Title: VITISV_033255 – Cysteine synthase, Vitis vinifera [A5AFH5]

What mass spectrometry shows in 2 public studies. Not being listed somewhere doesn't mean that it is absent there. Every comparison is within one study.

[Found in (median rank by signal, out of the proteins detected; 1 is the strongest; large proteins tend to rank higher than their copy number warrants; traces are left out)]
  leaf (Vitis vinifera with Grapevine red blotch virus); no. 110 of 3000 (1 study)
  leaf; no. 120 of 2900 (1 study)
  leaf petiole (Vitis vinifera with Grapevine red blotch virus); no. 160 of 4000 (1 study)
  young leaf (Vitis vinifera with Grapevine red blotch virus); no. 140 of 2400 (1 study)
  leaf petiole; no. 180 of 3900 (1 study)
  young leaf; no. 150 of 2400 (1 study)
  berry skin (Vitis vinifera with Vitis berlandieri with Vitis riparia); no. 270 of 1000 (1 study)
  berry skin; no. 290 of 1000 (1 study)